ttr-8 – TransThyretin-Related family domain in Caenorhabditis elegans [Q95Y93]

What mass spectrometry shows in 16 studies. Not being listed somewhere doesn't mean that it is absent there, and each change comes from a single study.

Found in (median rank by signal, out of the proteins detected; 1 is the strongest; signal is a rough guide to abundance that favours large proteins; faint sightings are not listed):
* L4 larva  #1100 of 1700 (1 study)
* young adult  #2100 of 5200 (2 studies, 1800 to 2500)
* dauer larva  #1700 of 3100 (1 study)
* whole body  #2400 of 5100 (4 studies, 1800 to 2900)
* whole organism  #2100 of 3800 (5 studies, 1500 to 2400)
* larva  #2200 of 3300 (1 study)
* whole animal  #3300 of 5200 (2 studies, 2900 to 3800)

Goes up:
* whole L1 larvae of Caenorhabditis elegans lin-52(n771) mutants | UV-B (60 mJ/cm2, 6 h) vs mock treatment | 1.5× (n=5)
* whole adult C. elegans worms | day 15 vs day 1 of adulthood, wild type | 2× (n=4)